## GAPC2 (Glyceraldehyde-3-phosphate dehydrogenase 2, cytosolic) in Oryza sativa

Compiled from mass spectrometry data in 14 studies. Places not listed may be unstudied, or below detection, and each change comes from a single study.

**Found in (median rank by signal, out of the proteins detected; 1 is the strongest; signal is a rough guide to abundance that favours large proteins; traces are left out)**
- leaf (Oryza sativa with Magnaporthe oryzae)  #7 of 2300 (1 study)
- seedling  #13 of 4200 (1 study)
- shoot (Oryza sativa with Rhizoctonia solani)  #21 of 4300 (1 study)
- seed  #26 of 6000 (1 study)
- shoot  #25 of 4300 (1 study)
- leaf  #34 of 4500 (8 studies, middle half 26 to 73)
- anther  #57 of 1700 (1 study)
- cultured cells  #63 of 1900 (1 study)
- leaf (Oryza sativa with Schizotetranychus oryzae)  #60 of 510 (1 study)

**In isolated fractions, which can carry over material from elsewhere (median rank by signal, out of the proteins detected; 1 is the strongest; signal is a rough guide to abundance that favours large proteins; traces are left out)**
- etiolated seedling, plasma membrane  #28 of 1500 (1 study)
- leaf, plasma membrane  #62 of 2000 (1 study)
- leaf sheath, plasma membrane  #73 of 1900 (1 study)
- shoot, extracellular vesicles  #130 of 3900 (1 study)
- shoot, extracellular vesicles (Oryza sativa with Rhizoctonia solani)  #180 of 3300 (1 study)
- mature grain, starch granules  #130 of 1200 (1 study)